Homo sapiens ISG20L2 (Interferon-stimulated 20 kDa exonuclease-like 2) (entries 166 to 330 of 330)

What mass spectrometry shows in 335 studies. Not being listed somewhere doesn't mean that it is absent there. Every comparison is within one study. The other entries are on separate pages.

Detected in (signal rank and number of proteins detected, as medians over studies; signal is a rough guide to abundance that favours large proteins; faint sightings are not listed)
- NCI-H660 cells — rank 4700 of 9500 (1 study)
- kidney tubular epithelial cells — rank 4600 of 9200 (1 study)
- OCI-Ly1 cells — rank 4300 of 7900 (1 study)
- Caco-2 cells — rank 4100 of 7400 (1 study)
- foreskin fibroblasts — rank 4100 of 7200 (1 study)
- Flp-In 293 cells — rank 4200 of 7700 (1 study)
- HFFF-TERT fibroblasts (Homo sapiens with human cytomegalovirus) — rank 3700 of 5800 (1 study)
- pancreatic cancer cells — rank 3900 of 6300 (3 studies, 2800 to 4100)
- breast — rank 3700 of 5900 (1 study)
- SW620 cells — rank 4400 of 7900 (1 study)
- pluripotent stem cells — rank 3700 of 5600 (1 study)
- osteoblasts — rank 4100 of 7100 (1 study)
- A431 cells — rank 4400 of 8000 (2 studies, 4300 to 4500)
- stem cell-derived cerebral organoids — rank 3700 of 5600 (1 study)
- TEX cells — rank 4100 of 6800 (1 study)
- LS1034 cells — rank 4500 of 7900 (1 study)
- MEG-01 cells — rank 4300 of 7300 (2 studies)
- NCI-H1568 cells — rank 4300 of 7200 (1 study)
- urothelial cells (Homo sapiens with BK polyomavirus) — rank 4400 of 7500 (1 study)
- Ramos cells — rank 4100 of 6600 (1 study)
- A549 cells (Homo sapiens with Influenza A virus) — rank 4800 of 8800 (2 studies, 3800 to 5700)
- Hs 578T cells — rank 3800 of 5500 (1 study)
- MDA-MB-231 cells — rank 4900 of 9400 (3 studies, 2800 to 5300)
- urothelial cells — rank 4500 of 7500 (1 study)
- SK-MEL-28 cells — rank 5400 of 11000 (1 study)
- Mast97 cells — rank 4900 of 8700 (1 study)
- KBM-7 cells — rank 4500 of 7500 (1 study)
- VL-17A cells — rank 4100 of 6100 (1 study)
- CD8+ CAR-T cells — rank 4300 of 6400 (1 study)
- umbilical vein endothelial cells — rank 4400 of 6500 (1 study)
- HFFF-TERT fibroblasts (Homo sapiens with Human betaherpesvirus 5) — rank 4300 of 6200 (1 study)
- iPSC-derived neuronal cells — rank 4800 of 7600 (1 study)
- SW1463 cells — rank 5100 of 8600 (1 study)
- HAP1 cells — rank 4700 of 7200 (8 studies, middle half 3800 to 4800)
- CD34+ hematopoietic stem/progenitor cells — rank 4600 of 7000 (1 study)
- BT-20 cells — rank 5000 of 8100 (1 study)
- SNU-C5 cells (Homo sapiens with Escherichia coli) — rank 5300 of 9100 (1 study)
- hTERT RPE-1 cells — rank 4700 of 7100 (1 study)
- A-498 cells — rank 4900 of 7400 (1 study)
- iPSC-derived endothelial cells — rank 4700 of 6700 (1 study)
- MelJuSo cells — rank 4700 of 6700 (1 study)
- fibroblasts — rank 4900 of 7300 (1 study)
- SNU-C5 cells — rank 5100 of 8000 (1 study)
- fibroblasts (Homo sapiens with Murine respirovirus) — rank 4900 of 7300 (1 study)
- NCI-H1975 cells — rank 5100 of 7900 (1 study)
- MCF10A cells — rank 5000 of 7400 (3 studies, 3800 to 6100)
- renal proximal tubular epithelial cells (Homo sapiens with BK polyomavirus) — rank 5100 of 7500 (1 study)
- renal proximal tubular epithelial cells — rank 5100 of 7500 (1 study)
- endothelial colony forming cells — rank 5400 of 8300 (1 study)
- lymphoma cell lines — rank 5600 of 9100 (1 study)
- MV4-11 cells — rank 5100 of 7400 (3 studies, 2300 to 5700)
- iPSC-derived dopaminergic neurons — rank 5600 of 8800 (1 study)
- DLD-1 cells — rank 5800 of 9300 (2 studies, 5700 to 6000)
- iPSC-derived neural cells — rank 5500 of 8300 (1 study)
- ARPE-19 cells — rank 5500 of 8300 (1 study)
- HEK293 Flp-In cells — rank 5700 of 8400 (1 study)
- brain endothelial cells — rank 5800 of 8500 (1 study)
- ovarian tumor — rank 5900 of 8900 (1 study)
- lung — rank 6300 of 9800 (2 studies, 5700 to 6900)
- HUVEC — rank 6100 of 8900 (2 studies, 5900 to 6200)
- lung endothelial cells — rank 5900 of 8500 (1 study)
- aortic endothelial cells — rank 6000 of 8600 (1 study)
- head and neck squamous cell carcinoma tumor — rank 6200 of 9200 (1 study)

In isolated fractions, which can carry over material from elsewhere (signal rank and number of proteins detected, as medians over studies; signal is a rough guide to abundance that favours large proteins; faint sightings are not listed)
- HCT116 cells, nucleoli — rank 160 of 970 (1 study)
- foreskin fibroblasts, cytoplasm — rank 1200 of 5900 (1 study)
- Huh7 cells, nucleus — rank 1100 of 4200 (1 study)
- U2OS cells, chromatin — rank 1200 of 4400 (2 studies, 740 to 1600)
- HEK293T cells, microsomes — rank 1700 of 6400 (1 study)

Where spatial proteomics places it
- nucleus — U2OS cells, NCI-H1568 cells, NCI-H1975 cells, NCI-H2009 cells, NCI-H727 cells, Flp-In 293 cells, iNeurons
- nucleus, including nucleolus — HCC827 cells, MCF7 cells, U251 cells

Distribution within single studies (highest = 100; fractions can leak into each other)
- autonomic ganglia cancer cell lines 100, upper aerodigestive tract cancer cell lines 66, esophagus cancer cell lines 55, soft tissue cancer cell lines 54, down to thyroid cancer cells 22
- HCC1599 cells 100, HCC2157 cells 72, MDA-MB-468 cells 60, MDA-MB-453 cells 51, down to BT-549 cells 37
- induced pluripotent stem cells 100, embryoid bodies 71, foreskin fibroblasts 48
- HT-29 cells 100, induced pluripotent stem cells 72, RKO cells 52
- PLB-985 cells 100, PL-21 cells 93, SKM-1 cells 85, UT-7 cells 57, down to NB4 cells 22
- KYSE-270 cells 100, SU.86.86 cells 69, TT cells 16, COR-L24 cells 10
- induced pluripotent stem cells 100, iPSC-derived endothelial cells 27, HUVEC 22
- HEK293T cells 100, HCT116 cells 70, U2OS cells 70, RPE1 cells 49
- BLM cells 100, NCI-H2030 cells 91, SK-MEL-147 cells 87, SK-MEL-2 cells 83, down to NCI-H1975 cells 46
- PANC-1 cells 100, Panc 10.05 cells 70, MIA PaCa-2 cells 58, HPAC cells 21, down to SW1990 cells 17
- fractions of HEK293T cells: microsomes 100, REEP5-positive ER membrane vesicles 79, whole 39
- fractions of HEK293T cells: microsomes 100, SEC61b-positive ER membrane vesicles 43, whole 38

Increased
- human A549 cells | NS1 G184R vs NS1 G184 virus (F103/M106 background) | quantified only in FM G184R (n=6)
- human A549 cells | NS1 G184R vs NS1 G184 virus (dsRNA-binding mutant, F103/M106 background) | quantified only in dsRBD mutant FM G184R (n=6)
- human EW-7 Ewing sarcoma cells with doxycycline-inducible EWSR1-FLI1 shRNA | doxycycline-induced EWSR1-FLI1 knockdown vs untreated | 2.6x (n=3)
- human HEK293 cells | FLAG-UPF3A overexpression vs wild type | quantified only in UPF3A overexpression (n=4)
- human HEK293T cells | cPDS vs untreated | 1.7x (n=5)
- human HMC3 microglial cells | narciclasine (24 h) vs DMSO | 1.5x (n=3)
- polysomes isolated from human Huh7 cells | poliovirus (3 h) vs mock | 2.7x (n=3)
- human induced pluripotent stem cells 201B7 vs human dermal fibroblasts HDF1388 in culture | iPSC 201B7 vs parental dermal fibroblasts | 2.6x (n=3)
- human KOLF2.1J iPSCs differentiated into neurons in culture | day 7 of neuronal differentiation vs undifferentiated iPSCs | 4.8x (n=5)
- human KOLF2.1J iPSCs differentiated into neurons in culture | day 14 of neuronal differentiation vs undifferentiated iPSCs | 5.1x (n=5)
- human KOLF2.1J iPSCs differentiated into neurons in culture | day 21 of neuronal differentiation vs undifferentiated iPSCs | 11x (n=5)
- human KOLF2.1J iPSCs differentiated into neurons in culture | day 28 of neuronal differentiation vs undifferentiated iPSCs | 16x (n=5)
- human JeKo-1 mantle cell lymphoma cells with CRISPR activation | CTL019 CAR-T cells (3 days) vs no CAR-T cells, non-targeting control | 1.6x (n=3)
- human Jurkat T cells | activation for 6 h vs unstimulated | 1.6x (n=3)
- human K029A melanoma cells | chronic BRAF-inhibitor resistant vs parental, both DMSO-treated | 1.5x (n=3)
- lysosomes isolated by Lyso-IP from human K562 CRISPRi cells (total lysosomal extract) | ATP6V1E1 knockdown vs non-targeting control | 1.3x (n=3)
- human OCI-Ly18 diffuse large B cell lymphoma cells | EZH2 inhibitor vs DMSO | 1.6x (n=4)
- human high-grade serous ovarian cancer cells | BCL2 inhibitor (72 h) vs DMSO | 8.9x (n=3)
- human induced pluripotent stem cell-derived retinal pigment epithelium monolayers | 12 h after enzymatic dissociation vs undissociated monolayer | 1.8x (n=3)
- human induced pluripotent stem cell-derived retinal pigment epithelium monolayers | 48 h after enzymatic dissociation vs undissociated monolayer | 1.5x (n=3)
- in vitro differentiated human SGBS adipocytes | 10 µM TBBPA vs DMSO (8 days) | quantified only in TBBPA 10 µM 8d (n=4)

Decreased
- human cerebral organoids derived from stem cells | day 120 vs day 0 of differentiation | 1.8x (n=4)
- embryoid bodies differentiated from human hi12 iPSCs vs human hi12 induced pluripotent stem cells | embryoid bodies vs iPSCs | 1.4x (n=3)
- embryoid bodies differentiated from human H9 embryonic stem cells vs human H9 embryonic stem cells | embryoid body differentiation vs undifferentiated stem cells | 1.6x (n=3)
- embryoid bodies differentiated from human HS980 embryonic stem cells vs human HS980 embryonic stem cells | embryoid body differentiation vs undifferentiated stem cells | 1.4x (n=3)
- human HCC827 lung adenocarcinoma cells | gefitinib-resistant HCC827/GR vs parental HCC827 | 1.5x (n=3)
- human HCT116 cells | indisulam (24 h) vs DMSO | 2x (n=6)
- human HEK293T cells | chronic heat stress 39 °C for 4 days vs 37 °C, wild type | 1.7x (n=3)
- human HEK293T cells | chronic heat stress 39 °C for 4 days vs 37 °C, Hsp90α knockout | 2.1x (n=3)
- human HEK293T cells | chronic heat stress 39 °C for 4 days vs 37 °C, Hsp90β knockout | 2.2x (n=3)
- human HEK293T cells | cysteine-free medium vs complete medium (24 h) | 2x (n=4)
- CD34-positive hematopoietic stem cells from mobilized peripheral blood of healthy donors, expanded in vitro | 14 days on 2D polystyrene vs day 0 | 2.3x (n=4)
- CD34-positive hematopoietic stem cells from mobilized peripheral blood of healthy donors, expanded in vitro | 14 days on 3D PDMS scaffolds vs day 0 | 2.2x (n=4)
- human HL-60 acute myeloid leukemia cells | venetoclax-azacitidine resistant subline vs parental | 1.5x (n=4)
- human HT-1080 cells | PSTK knockout vs wild type, both treated with BSO | 1.7x (n=5)
- human hiPSC-derived Ngn2-induced neurons vs human hiPSCs | Ngn2-induced neurons (18 days) vs hiPSCs | 6x (n=2)
- human iPSC-derived cells carrying doxycycline-inducible NGN2, cultured feeder-free | day 7 of neuronal induction vs undifferentiated iPSCs | 3x (n=3)
- human iPSC-derived cells carrying doxycycline-inducible NGN2, cultured feeder-free | day 14 of neuronal induction vs undifferentiated iPSCs | 3.3x (n=3)
- human iPSC-derived endothelial cells vs human induced pluripotent stem cells | iPSC-derived endothelial cells (day 21) vs undifferentiated iPSCs | 3.1x (n=3)
- human induced pluripotent stem cells differentiated into keratinocytes in culture | day 17 of differentiation vs day 0 | 2x (n=5)
- human NGN3-inducible iPSC-derived neurons (NGN3m line) differentiated in culture | day 3 vs day 0 of doxycycline-induced NGN3 differentiation | 1.5x (n=3)
- human iPSC-derived (KOLF2.1J) neurons differentiated for 21 days | HSV-1 (MOI 0.1, 5 days) vs mock infection | quantified only in mock 5 d (n=3)
- human iPSC-derived (KOLF2.1J) neurons differentiated for 21 days | HSV-1 (MOI 1, 5 days) vs mock infection | quantified only in mock 5 d (n=3)
- human Ff-I01 iPSCs differentiated into hepatocyte-like cells in 2D culture | day 21 of differentiation vs day 0 iPSCs | 1.4x (n=3)
- human LNCaP prostate cancer cells vs human RWPE-1 benign prostate epithelial cells | LNCaP prostate cancer cells vs benign RWPE-1 cells, both in MEM | 1.6x (n=3)
- human LNCaP cells grown in charcoal-stripped serum medium | 10 nM R1881 vs ethanol vehicle | 1.8x (n=3)
- human MDA-MB-231 breast cancer cells | palbociclib (7 days) vs DMSO, in serum-containing medium | 2.5x (n=2)
- human MDA-MB-231 breast cancer cells | palbociclib (7 days) vs DMSO, serum-free medium for the last 24 h | 2x (n=3)
- human MOLM-14 acute myeloid leukemia cells | 100 nM crenolanib vs DMSO control | 1.8x (n=3)
- human MOLM-14 acute myeloid leukemia cells | crenolanib plus HPI-1 combination vs DMSO control | 1.3x (n=3)
- human OV231 ovarian cancer cells | wheldone (1 µM, 24 h) vs DMSO | 1.6x (n=3)
- human OVCAR3 ovarian cancer cells | wheldone (1 µM, 24 h) vs DMSO | 1.5x (n=3)
- human PANC-1 pancreatic cancer cells | RMC-7977 (168 h) vs DMSO | 1.6x (n=3)
- human PaTu-8902 pancreatic cancer cells | 5 uM brequinar (24 h) vs DMSO | 2.1x (n=3)
- human PaTu-8902 pancreatic cancer cells | 500 nM brequinar (7 days) vs DMSO | 1.6x (n=3)
- human PaTu-8902 pancreatic cancer cells | 5 uM brequinar (7 days) vs DMSO | 2.2x (n=3)
- human PaTu-8988T pancreatic cancer cells | 5 uM brequinar (24 h) vs DMSO | 2.4x (n=3)
- human RC-K8 lymphoma cell clones | ZNF217 knockout vs wild type | 1.3x (n=4)
- human ReNcell neural stem cells differentiated into neurons | day 8 vs day 0 of neuronal induction, 2D culture | 2.1x (n=2)
- human ReNcell neural stem cells differentiated into neurons | day 18 vs day 0 of neuronal induction, 2D culture | 2x (n=2)
- human ReNcell neural stem cells differentiated into neurons | day 8 vs day 0 of neuronal induction, 3D culture | 1.7x (n=2)
- human ReNcell neural stem cells differentiated into neurons | day 18 vs day 0 of neuronal induction, 3D culture | 1.9x (n=2)
- PMA-differentiated human THP-1 macrophages | MVA infection (12 h) vs mock-infected (12 h) | 1.6x (n=2)
- PMA-differentiated human THP-1 macrophages | MVA infection with cytosine arabinoside (12 h) vs mock-infected (12 h) | 1.7x (n=2)

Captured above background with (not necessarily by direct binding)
- RNA pull-downs from nuclear extract of human cultured cells | modified AMANZI A RNA pull-down vs sense control RNA pull-down | 3.3x (n=3)
- RNA pull-downs from nuclear extract of human cultured cells | unmodified AMANZI A RNA pull-down vs sense control RNA pull-down | 2.9x (n=3)
- streptavidin pull-downs from human cultured cells expressing BirA*-Flag fusions | PHB2-BirA*-Flag pull-down vs BirA*-Flag alone | 6.9x (n=3)
- BioID streptavidin pull-downs of BirA*-ARGLU1 from human Flp-In T-REx 293 cells vs streptavidin pull-downs of BirA* control from human Flp-In T-REx 293 cells | BirA*-ARGLU1 pull-down vs BirA* alone, both vehicle-treated | quantified only in ARGLU1 vehicle (n=2)
- tagged-bait pull-downs from human Flp-In T-REx 293 cells | ADAR1 p110 wild-type bait vs GFP control bait, no interferon | quantified only in p110 WT untreated (n=3)
- tagged-bait pull-downs from human Flp-In T-REx 293 cells | ADAR1 p110 wild-type bait vs GFP control bait, interferon treated | quantified only in p110 WT IFN (n=3)
- GlcNAz click-chemistry pull-downs from human HEK293T cells | GlcNAz labeling vs no GlcNAz | 4.8x (n=3)
- streptavidin pull-downs of biotinylated proteins from human HEK293T cells expressing BioID-Myc constructs | BioID-Myc-EYA4 pull-down vs BioID-Myc alone | 2.8x (n=4)
- anti-FLAG pull-downs from human HEK293T cells transfected with N-terminal Strep-Flag-tagged constructs | CEP70 CC1-2 fragment pull-down vs RAF1 control pull-down | quantified only in CEP70 CC1-2 (n=6)
- streptavidin pull-downs from human cells with doxycycline-induced NRAS Q61R expression after 14 days of senescence induction | 673A-Ald probe pull-down vs DMSO no-probe control | quantified only in 673A-Ald probe (n=4)

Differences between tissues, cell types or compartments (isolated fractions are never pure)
- Homo sapiens CD4+ T cells | nucleus vs cytosol, resting cells | 3.7x higher (n=3)
- Homo sapiens | fibroblasts vs iPSCs | 2x lower (n=3)
- Homo sapiens | foreskin fibroblasts vs H9 embryonic stem cells | 1.6x lower (n=3)
- Homo sapiens | foreskin fibroblasts vs HS980 embryonic stem cells | 1.6x lower (n=3)
- human HEK293T cells expressing cleavable epitope-tagged REEP5 | microsomes vs cell lysate | 2.4x higher (n=3)
- human HEK293T cells expressing cleavable epitope-tagged SEC61b | microsomes vs cell lysate | 2.6x higher (n=3)
- Homo sapiens | HT-29 cells vs iPSCs | 1.4x higher (n=3)
- Homo sapiens | HUVECs vs iPSCs | 4.2x lower (n=3)
- Homo sapiens | RKO cells vs iPSCs | 1.3x lower (n=3)